## Rv0825c (Conserved protein), Mycobacterium tuberculosis

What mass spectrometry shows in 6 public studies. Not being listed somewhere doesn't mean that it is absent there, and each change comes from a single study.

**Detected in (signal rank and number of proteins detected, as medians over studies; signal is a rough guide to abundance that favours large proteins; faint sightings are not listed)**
- cultured cells: rank 950 of 2500 (6 studies, 610 to 1500)

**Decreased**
- corramycin (0.125x MIC, 5 d) vs DMSO [Mycobacterium tuberculosis H37Ra cells grown in 7H9 medium with OADC]: 1.7-fold (n=4)
- streptomycin and telaprevir vs streptomycin alone [cell pellets of Mycobacterium tuberculosis cultures]: 1.5-fold (n=3)